== At5g17510 (Glutamine-rich protein) in Arabidopsis thaliana ==

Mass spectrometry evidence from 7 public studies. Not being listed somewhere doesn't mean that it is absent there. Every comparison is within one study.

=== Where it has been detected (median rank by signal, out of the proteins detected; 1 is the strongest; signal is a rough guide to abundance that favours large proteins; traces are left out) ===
* whole plant; no. 3000 of 8500 (2 studies, 1900 to 4100)

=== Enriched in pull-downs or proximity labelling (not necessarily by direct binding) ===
* anti-GFP pull-downs from leaves of adult Arabidopsis thaliana plants inoculated with Pseudomonas syringae pv. tomato DC3000 hrcC-; YFP-RH3 pull-down vs untransformed control, Pst DC3000 hrcC- inoculated: quantified only in RH3 hrcC- (n=3)
* anti-GFP pull-downs from leaves of adult Arabidopsis thaliana plants inoculated with Pseudomonas syringae pv. tomato DC3000 (HopZ1a); YFP-RH3 pull-down vs untransformed control, Pst DC3000 (HopZ1a) inoculated: quantified only in RH3 HopZ1a (n=3)
* streptavidin pull-downs from biotin-treated 7-day-old Arabidopsis thaliana seedlings; GBPL3-TurboID-3HA pull-down vs wild-type control pull-down: quantified only in GBPL3 bait (n=2)
* anti-GFP pull-downs from three-week-old Arabidopsis thaliana plants; SWP73B-YFP pull-down vs YFP-only control: 94-fold (n=6)
* biotin-labelled streptavidin pull-downs from transgenic Arabidopsis thaliana seedlings expressing nuclear TurboID-YFP; histone H2B-TurboID pull-down vs nuclear TurboID-YFP control: 2.8-fold (n=3)
* GFP-trap pull-downs from nuclei of Arabidopsis thaliana shoot tissue; CHR4 pull-down vs YFP alone: 3.1-fold (n=3)